SIN3A Paired amphipathic helix protein Sin3a, Homo sapiens (entries 1 to 251 of 753)

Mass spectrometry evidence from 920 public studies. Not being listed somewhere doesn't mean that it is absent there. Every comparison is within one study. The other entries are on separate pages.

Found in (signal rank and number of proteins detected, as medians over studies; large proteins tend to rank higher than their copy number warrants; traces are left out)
* embryoid bodies — no. 380 of 7200 (1 study)
* cervical squamous cell carcinoma cells — no. 410 of 6300 (1 study)
* KBM-7 cells — no. 460 of 7500 (1 study)
* NALM-6 cells — no. 510 of 8100 (1 study)
* giant cell tumor of bone cells — no. 540 of 7000 (1 study)
* naive pluripotent stem cells — no. 430 of 4300 (1 study)
* LM2 cells — no. 590 of 7400 (1 study)
* iPSC-derived neuronal cells — no. 600 of 7600 (1 study)
* JJN-3 cells — no. 660 of 8400 (1 study)
* TEX cells — no. 660 of 6800 (1 study)
* osteosarcoma cells — no. 730 of 7100 (1 study)
* T-ALL cells — no. 760 of 7500 (1 study)
* NCI-H929 cells — no. 820 of 8500 (1 study)
* iPSC-derived neural cells — no. 800 of 8300 (1 study)
* NCI-H1568 cells — no. 760 of 7200 (1 study)
* D283 Med cells — no. 880 of 9600 (1 study)
* MDA-MB-231-LM2 cells — no. 690 of 5600 (1 study)
* T2 cells — no. 650 of 4700 (1 study)
* MOLT-4 cells — no. 760 of 5600 (2 studies, 650 to 870)
* cancer cell lines — no. 860 of 6900 (2 studies, 460 to 1300)
* acute myeloid leukemia cells — no. 680 of 4300 (1 study)
* KM12L4a cells — no. 790 of 5600 (1 study)
* MCF7 and T47D cells — no. 910 of 7400 (1 study)
* CD4+CCR6+ T cells — no. 760 of 5000 (1 study)
* TIG-3 cells — no. 890 of 6700 (1 study)
* KYSE-270 cells — no. 1000 of 8300 (1 study)
* COR-L24 cells — no. 1000 of 8500 (1 study)
* Hep3B2.1-7 cells — no. 920 of 6600 (1 study)
* Huh7 cells (Homo sapiens with SARS coronavirus) — no. 930 of 6500 (1 study)
* K029A cells — no. 940 of 6600 (1 study)
* embryonic stem cells — no. 980 of 7100 (6 studies, 680 to 4800)
* CD4+ T cells — no. 1000 of 7700 (3 studies, 1000 to 2100)
* Huh7 cells (Homo sapiens with MERS coronavirus) — no. 980 of 6900 (1 study)
* Flp-In T-REx 293 cells — no. 1100 of 8300 (1 study)
* MEL202 R625G-DEG cells — no. 1100 of 7900 (1 study)
* CD34+ hematopoietic stem/progenitor cells — no. 1000 of 7000 (1 study)
* LS180 cells — no. 1300 of 11000 (1 study)
* RC-K8 cells — no. 1100 of 7800 (1 study)
* THP-1 macrophages (Homo sapiens with Vaccinia virus) — no. 1100 of 7200 (1 study)
* SEM cells — no. 1100 of 8100 (1 study)
* SNU-C5 cells (Homo sapiens with Escherichia coli) — no. 1200 of 9100 (1 study)
* Burkitt lymphoma tumor — no. 910 of 4900 (1 study)
* OCI-Ly1 cells — no. 1200 of 7900 (1 study)
* SNU-423 cells — no. 1100 of 6600 (1 study)
* Ewing sarcoma xenograft tumors (Homo sapiens with Mus musculus) — no. 990 of 5600 (1 study)
* cultured breast cell line — no. 1100 of 6900 (1 study)
* BT-549 cells — no. 1100 of 7000 (3 studies, 980 to 1800)
* A549 cells (Homo sapiens with Simian adenovirus Y25 with Severe acute respiratory syndrome coronavirus 2) — no. 1100 of 6400 (1 study)
* fibroblasts (Homo sapiens with Murine respirovirus) — no. 1200 of 7300 (1 study)
* Merkel cell carcinoma xenograft tumor (Homo sapiens with Mus musculus) — no. 1400 of 11000 (1 study)
* PeTa cells — no. 840 of 3700 (1 study)
* 1BR3-hTERT cells — no. 1200 of 7400 (1 study)
* SCC13 cells — no. 930 of 4400 (1 study)
* iPS cells — no. 820 of 3400 (5 studies, 700 to 2900)
* 293T cells (Homo sapiens with Severe acute respiratory syndrome coronavirus 2) — no. 1200 of 7600 (1 study)
* SNU-C5 cells — no. 1300 of 8000 (1 study)
* naive T cells — no. 1100 of 5400 (1 study)
* TT cells — no. 1300 of 8100 (1 study)
* 1321N1 cells — no. 1500 of 11000 (1 study)
* B cells — no. 1000 of 4900 (2 studies, 250 to 1800)
* HCCLM3 cells — no. 1100 of 5800 (1 study)
* peripheral blood mononuclear cells — no. 1200 of 6100 (4 studies, 690 to 2500)
* pleura — no. 1100 of 5500 (1 study)
* anterior lens capsule — no. 1100 of 5500 (1 study)
* N/TERT-1 keratinocytes — no. 1300 of 6900 (1 study)
* ARPE-19 cells — no. 1400 of 8300 (1 study)
* osteoblasts — no. 1300 of 7100 (1 study)
* peripheral blood AML blasts — no. 1100 of 5500 (1 study)
* lymphoma cell lines — no. 1500 of 9100 (1 study)
* bone marrow mesenchymal stem cells — no. 1300 of 7100 (1 study)
* GSC456 glioblastoma stem cells — no. 1300 of 7000 (1 study)
* induced pluripotent stem cells — no. 1300 of 7300 (17 studies, middle half 1000 to 1800)
* RS4;11 cells — no. 1200 of 5800 (1 study)
* HL-60 cells — no. 1200 of 5500 (4 studies, 750 to 1900)
* GP2d cells — no. 1300 of 6200 (1 study)
* VCaP cells — no. 1300 of 6300 (2 studies, 1000 to 1600)
* ML-2 cells — no. 1300 of 5800 (1 study)
* MDA-MB-468 cells — no. 1300 of 6200 (4 studies, 820 to 1600)
* medulloblastoma — no. 1500 of 7700 (2 studies, 1200 to 1700)
* SU.86.86 cells — no. 1500 of 7900 (1 study)
* cultured cancer cells — no. 1500 of 8300 (1 study)
* testis — no. 1300 of 5700 (1 study)
* memory T cells — no. 1300 of 5500 (1 study)
* iPSC-derived cardiac cells — no. 1400 of 6800 (1 study)
* VM-Cub-1 cells — no. 830 of 2400 (1 study)
* WaGa cells (Homo sapiens with Merkel cell polyomavirus) — no. 1100 of 4200 (1 study)
* peripheral blood leukemia cells — no. 1300 of 5600 (3 studies, 1100 to 1300)
* U1 cells (Homo sapiens with Human immunodeficiency virus 1) — no. 1400 of 6400 (1 study)
* hESC-derived organoids — no. 1400 of 7200 (1 study)
* stem cell-derived cerebral organoids — no. 1300 of 5600 (1 study)
* KMS-34 cells — no. 1200 of 4700 (1 study)
* iPSC-derived podocytes — no. 1000 of 3400 (1 study)
* NB4 cells — no. 1200 of 4900 (2 studies, 1200 to 1300)
* MKL-1 cells (Homo sapiens with Merkel cell polyomavirus) — no. 1100 of 3900 (1 study)
* low-grade serous ovarian cancer cells — no. 1000 of 3400 (1 study)
* NT2-D1 cells — no. 1200 of 4800 (1 study)
* trophectoderm-like cells — no. 1700 of 8600 (1 study)
* AC16 cells (Homo sapiens with Severe acute respiratory syndrome coronavirus 2) — no. 1200 of 4400 (1 study)
* BT-20 cells — no. 1400 of 6000 (2 studies, 840 to 2000)
* LS1034 cells — no. 1700 of 7900 (1 study)
* U937 cells — no. 1400 of 5400 (6 studies, 440 to 1500)
* 2-cell embryo — no. 1500 of 6100 (1 study)
* medulloblastoma tumor — no. 1700 of 8300 (1 study)
* Panc 10.05 cells — no. 1400 of 5500 (1 study)
* SF188 cells — no. 990 of 2800 (1 study)
* Calu-3 cells (Homo sapiens with Severe acute respiratory syndrome coronavirus 2) — no. 1600 of 7400 (4 studies, 1000 to 3600)
* gastric cancer cell lines — no. 1700 of 7500 (1 study)
* HSMM-C3 cells — no. 1200 of 4100 (1 study)
* HFFF-TERT fibroblasts (Homo sapiens with Human betaherpesvirus 5) — no. 1600 of 7000 (2 studies, 1000 to 2200)
* CD8+ CAR-T cells — no. 1500 of 6400 (1 study)
* iPSC-derived cardioids — no. 1300 of 4600 (1 study)
* KG-1 cells — no. 1500 of 6000 (1 study)
* HEL92.1.7 cells — no. 1500 of 5800 (1 study)
* AML blasts — no. 1500 of 5800 (2 studies, 1200 to 1800)
* neural progenitor cells — no. 1700 of 7300 (3 studies, 1500 to 1800)
* U2OS cells — no. 1400 of 5000 (19 studies, middle half 950 to 1900)
* cardiac organoids — no. 1600 of 6600 (1 study)
* hCMEC/D3 cells — no. 1500 of 5500 (2 studies, 1400 to 1600)
* lentoid bodies — no. 1900 of 8700 (1 study)
* CD34+ bone marrow cells — no. 1300 of 4100 (1 study)
* foreskin fibroblasts — no. 1700 of 7200 (1 study)
* 293T cells — no. 1500 of 5400 (2 studies, 1300 to 1700)
* MDA-MB-435 cells — no. 910 of 2000 (1 study)
* Mono-Mac-6 cells — no. 1600 of 6000 (1 study)
* GAMG cells — no. 1700 of 7000 (2 studies, 1600 to 1800)
* OMM2.3 cells — no. 1200 of 3300 (1 study)
* MCF7-TR cells — no. 1100 of 3100 (1 study)
* ME-1 cells — no. 1500 of 5800 (1 study)
* MM6 cells — no. 1600 of 5900 (1 study)
* HFFF-TERT fibroblasts — no. 1700 of 6900 (2 studies)
* HFFF-TERT fibroblasts (Homo sapiens with human cytomegalovirus) — no. 1600 of 5800 (1 study)
* C-28/I2 cells — no. 1300 of 3800 (1 study)
* Kasumi-1 cells — no. 1400 of 4500 (3 studies, 1200 to 1600)
* thymus — no. 1100 of 3100 (1 study)
* OCI-AML2 cells — no. 1500 of 5200 (2 studies, 1400 to 1600)
* SH-SY5Y cells — no. 1800 of 7500 (13 studies, middle half 1100 to 2100)
* urothelial cells (Homo sapiens with BK polyomavirus) — no. 1800 of 7500 (1 study)
* bronchial epithelial cells — no. 1300 of 3700 (1 study)
* RH36 cells — no. 1400 of 4300 (1 study)
* 22Rv1 cells — no. 1500 of 5200 (7 studies, 970 to 2600)
* KG-1a cells — no. 1600 of 6000 (1 study)
* Jurkat cells — no. 1700 of 6300 (16 studies, middle half 1400 to 1900)
* SK-BR-3 cells — no. 1600 of 5700 (2 studies, 820 to 2400)
* NT2 cells — no. 1700 of 6100 (2 studies, 1100 to 2200)
* NCI-H660 cells — no. 2100 of 9500 (1 study)
* renal proximal tubular epithelial cells (Homo sapiens with BK polyomavirus) — no. 1800 of 7500 (1 study)
* SET-2 cells — no. 1600 of 5900 (1 study)
* QBI-293 cells — no. 1800 of 7000 (1 study)
* SKM-1 cells — no. 1700 of 6000 (1 study)
* patient-derived tumoroids — no. 1700 of 6600 (1 study)
* nasal mucosa — no. 1400 of 4000 (1 study)
* neural stem cells — no. 2000 of 8400 (2 studies, 1800 to 2200)
* PL-21 cells — no. 1600 of 5700 (1 study)
* HAP1 cells — no. 1800 of 7000 (12 studies, middle half 1000 to 1900)
* MIA PaCa-2 cells — no. 1700 of 6100 (8 studies, middle half 1300 to 2300)
* HEK293T cells — no. 1600 of 5600 (39 studies, middle half 1400 to 2300)
* HFFF-TERT fibroblasts (Homo sapiens with Vaccinia virus) — no. 1800 of 6900 (2 studies, 1700 to 1900)
* EOL-1 cells — no. 1700 of 5900 (1 study)
* HEK293 Flp-In cells — no. 2000 of 8400 (1 study)
* colon organoids — no. 1600 of 5400 (2 studies, 800 to 2400)
* tumor — no. 1700 of 6200 (1 study)
* HPAC cells — no. 1700 of 6100 (1 study)
* A673 cells — no. 1700 of 5900 (2 studies, 1200 to 2200)
* HaCaT cells (Homo sapiens with Human alphaherpesvirus 1) — no. 1700 of 5800 (1 study)
* urothelial cells — no. 1900 of 7500 (1 study)
* KM12 cells — no. 1600 of 5500 (2 studies, 900 to 2400)
* chronic lymphocytic leukemia cells — no. 1400 of 3800 (3 studies, 900 to 1900)
* renal proximal tubular epithelial cells — no. 1900 of 7500 (1 study)
* NB1 cells — no. 2000 of 8300 (2 studies, 910 to 3100)
* SK-N-SH cells (Homo sapiens with Severe acute respiratory syndrome coronavirus 2) — no. 1500 of 4600 (1 study)
* SIG-M5 cells — no. 1700 of 5800 (1 study)
* CHP-212 cells — no. 970 of 1900 (1 study)
* RKO cells — no. 1700 of 5900 (7 studies, 890 to 2700)
* RPMI-8226 cells — no. 1800 of 6200 (2 studies, 1200 to 2300)
* dermal microvascular endothelial cells — no. 1800 of 6700 (2 studies, 1200 to 2400)
* AML cells — no. 1700 of 5800 (4 studies, 340 to 3600)
* NCI-H1975 cells — no. 2000 of 7900 (1 study)
* HCT116 cells — no. 1700 of 5600 (30 studies, middle half 1400 to 2100)
* Huh7 cells (Homo sapiens with Severe acute respiratory syndrome coronavirus 2) — no. 1700 of 5900 (2 studies, 1300 to 2200)
* skin tumor — no. 1800 of 6500 (1 study)
* neurons — no. 1700 of 5800 (1 study)
* Caco-2 cells (Homo sapiens with Severe acute respiratory syndrome coronavirus 2) — no. 1600 of 5100 (4 studies, 1300 to 1800)
* OVCAR-8 cells — no. 1800 of 6300 (2 studies, 980 to 2600)
* HaCaT cells — no. 1700 of 5800 (5 studies, 1600 to 3200)
* UT-7 cells — no. 1700 of 5900 (1 study)
* BxPC-3 cells — no. 1300 of 3400 (2 studies)
* conventional CD4+ T cells — no. 1200 of 3000 (1 study)
* PLB-985 cells — no. 1700 of 5900 (1 study)
* HMC3 cells — no. 2000 of 8100 (2 studies, 1600 to 2500)
* SK-MEL-147 cells — no. 2000 of 8000 (1 study)
* A549-hACE2 cells — no. 1900 of 6700 (1 study)
* SUM159PT cells — no. 1700 of 5600 (5 studies, 730 to 3700)
* LNCaP AI cells — no. 1900 of 6700 (1 study)
* double-positive cells — no. 1700 of 5800 (1 study)
* CD3+ T cells — no. 1300 of 3100 (1 study)
* A549-hACE2 cells (Homo sapiens with Severe acute respiratory syndrome coronavirus 2) — no. 1900 of 6700 (1 study)
* A549 cells (Homo sapiens with Severe acute respiratory syndrome coronavirus 2) — no. 1800 of 6000 (2 studies, 1700 to 1900)
* pancreatic duct-like organoids — no. 1600 of 5200 (2 studies, 1400 to 1900)
* PNT1A cells — no. 1700 of 5300 (1 study)
* JeKo-1 cells — no. 1700 of 5500 (1 study)
* fibroblasts (Homo sapiens with human cytomegalovirus) — no. 1900 of 6600 (1 study)
* LX-2 cells — no. 2000 of 7300 (2 studies, 1100 to 2900)
* Ewing sarcoma cells — no. 2000 of 7300 (1 study)
* Patu-T cells — no. 1200 of 2800 (1 study)
* ERα-CALUX cells — no. 1600 of 4700 (1 study)
* regulatory T cells — no. 1300 of 3100 (1 study)
* mammary xenograft tumor (Homo sapiens with Mus musculus) — no. 2100 of 8100 (1 study)
* A375 cells — no. 1800 of 6000 (13 studies, middle half 1600 to 2200)
* NBL-S cells — no. 1500 of 3900 (1 study)
* prostate cancer cells — no. 2200 of 8400 (2 studies, 1900 to 2400)
* U-87 MG cells — no. 2000 of 7400 (3 studies, 190 to 3200)
* OCI-AML5 cells — no. 1800 of 5900 (1 study)
* Caco-2 cells — no. 1700 of 5200 (5 studies, 1000 to 2500)
* A-498 cells — no. 2000 of 7400 (1 study)
* 1411H cells — no. 1100 of 2100 (1 study)
* iPSC-derived cardiomyocyte differentiation culture — no. 1600 of 4400 (1 study)
* Capan-2 cells — no. 1700 of 4900 (1 study)
* iPSC-derived neurons — no. 2000 of 6900 (5 studies, 1700 to 3900)
* A549 cells (Homo sapiens with Human adenovirus C serotype 5) — no. 1800 of 5600 (1 study)
* SK-N-BE(2) cells — no. 1900 of 6600 (2 studies, 1500 to 2400)
* SK-MEL-28 cells — no. 2000 of 7000 (2 studies)
* MD55A3 cells — no. 2100 of 7700 (1 study)
* HLE-B3 cells — no. 1600 of 4600 (1 study)
* SK-N-BE(2) cells (Homo sapiens with Human alphaherpesvirus 3) — no. 1800 of 5600 (1 study)
* H9 embryonic stem cells — no. 1600 of 4600 (1 study)
* AsPC-1 cells — no. 1800 of 5300 (2 studies, 1500 to 2100)
* A549 cells — no. 2000 of 6500 (24 studies, middle half 1600 to 2700)
* kidney tubules — no. 1700 of 5000 (1 study)
* A431 cells — no. 2200 of 8000 (2 studies, 2000 to 2300)
* OECM-1 cells — no. 2000 of 6700 (1 study)
* pancreatic neuroendocrine neoplasm — no. 2000 of 7000 (1 study)
* A549 cells (Homo sapiens with Influenza A virus) — no. 2100 of 7100 (4 studies, 1300 to 3100)
* synovial membrane — no. 2000 of 7000 (1 study)
* ovarian clear cell carcinoma cells — no. 1900 of 6100 (1 study)
* MCF-7 cells — no. 1800 of 5200 (26 studies, middle half 1300 to 2300)
* HEK293 cells — no. 1900 of 6200 (42 studies, middle half 1200 to 2500)
* BLM cells — no. 2200 of 7700 (1 study)
* CD8+ T cells — no. 1300 of 2600 (1 study)
* fibroblasts — no. 2100 of 7300 (3 studies, 1200 to 3000)
* BT-474 cells — no. 1900 of 5800 (4 studies, 670 to 2600)
* HT-1080 cells — no. 2000 of 6200 (4 studies, 1100 to 2700)
* T24 cells — no. 1900 of 5700 (3 studies, 1200 to 2900)
* mobilized peripheral blood CD34+ cells — no. 2300 of 8300 (1 study)
* iPSC-derived retinal pigment epithelium — no. 2200 of 7600 (1 study)
* SD-1 cells — no. 1900 of 5700 (1 study)
* MDA-MB-231 cells — no. 1800 of 5300 (26 studies, middle half 1500 to 2300)
* Ramos cells — no. 1900 of 5500 (4 studies, 1400 to 2400)
* Flp-In 293 cells — no. 2200 of 7700 (1 study)
* OCI-AML3 cells — no. 1700 of 4300 (3 studies, 1500 to 1700)
* mesangial cells — no. 2100 of 6800 (1 study)
* T47D cells — no. 1900 of 5600 (5 studies, 890 to 2700)